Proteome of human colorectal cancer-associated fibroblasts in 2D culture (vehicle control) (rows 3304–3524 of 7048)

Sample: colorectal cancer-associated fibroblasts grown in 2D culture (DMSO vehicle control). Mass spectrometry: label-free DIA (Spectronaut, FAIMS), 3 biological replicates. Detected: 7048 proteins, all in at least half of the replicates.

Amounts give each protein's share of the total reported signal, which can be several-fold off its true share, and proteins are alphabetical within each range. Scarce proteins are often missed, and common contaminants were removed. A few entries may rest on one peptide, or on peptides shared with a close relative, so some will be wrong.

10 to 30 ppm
ABHD11; ABLIM1; ACYP2; ADNP; AFDN; AHCTF1; AKT2; ARFIP2; ARHGAP12; ARHGAP5; ARHGEF10; ARID1A; ASS1; ATAD2; ATG4B; ATP6AP2; AXL; BCL2L13; BRD2; C2CD2; CAMK2G; CARD19; CBS; CCDC134; CCDC9; CDC42EP2; CDK18; CDK4.
CDKN2AIP; CFAP298; CHD3; CHMP7; CIAO2B; CNPY4; COG6; COL2A1; COL5A1; COL5A2; COQ6; CPS1; CTDP1; CYBC1; DHRS1; DIS3L2; DMAC2L; DNTTIP2; DOCK5; DPY19L1; DVL2; DYNLT1; ECM1; EFR3A; EIF1AY; EMC8; EPHA4; EPS8.
FKBP15; FOXRED1; FRMD8; GALNS; GALT; GAMT; GGCX; GIPC1; GMPPA; GOLGA5; GORASP2; GSK3A; GSTZ1; GTF2E2; HDAC7; HEATR1; HEATR3; HINT2; HLA-F; HOMER3; HSD11B1; HSF1; HSPA12A; HTATSF1; INPP1; IRF2BP1; ITPR3; KCTD3.
LARP4B; LDB1; LRCH3; LTN1; LUC7L; MAOA; MAP7D1; MBD2; METTL3; MIA2; MIA3; MIEN1; MIOS; MOB2; MRPS30; MRPS5; MRPS6; MRPS9; MTG1; MVD; MYCBP2; MYO5A; NAA20; NAB2; NAV1; NAXE; NCAM1; NCS1.
NDUFB11; NELFB; NKX2-3; NLRX1; NMNAT1; NOL9; NUB1; NUDT16; NUP35; OCRL; OGFOD3; OSBPL10; OSBPL5; PAWR; PBK; PCYOX1L; PDXP; PHLDA3; PIGT; PIK3CA; PIK3R2; PLCG1; PLXNA1; POLB; POLR1E; POLR2E; PPIE; PPP1R10.
PPP1R14B; PRKAB1; PRPF39; PSIP1; PTMA; PYM1; RAB12; RAMAC; RANBP9; RBM22; RBM42; RBMS2; RCC1L; RIN1; RING1; RIPOR1; RNF20; RPRD1A; RPRD1B; RPS15; RRP1B; S100A16; SDF2L1; SELENOF; SEPTIN5; SEPTIN6; SETD7; SIN3A.
SLAIN2; SLC12A9; SLC27A1; SLC27A4; SLC44A1; SMAD2; SMARCB1; SMARCD2; SNCA; SRPK1; SSR3; STARD13; STAT5B; STK25; SUPT5H; SYAP1; SYNC; SYVN1; SZT2; TAB1; TANGO2; TAOK1; TCAF2; TFIP11; THG1L; TMEM126A; TMEM147; TMEM201.
TMOD2; TOPORS; TPRKB; TRAPPC12; TRAPPC2L; TRIM11; TRIM47; TRIP4; TRMT1; TSG101; TUBGCP4; TUT4; TXNIP; USE1; USP11; USP18; UTP4; VAMP7; VPS39; VPS51; WAPL; WDR44; ZC3H7A; ZFYVE26; ZMYM2.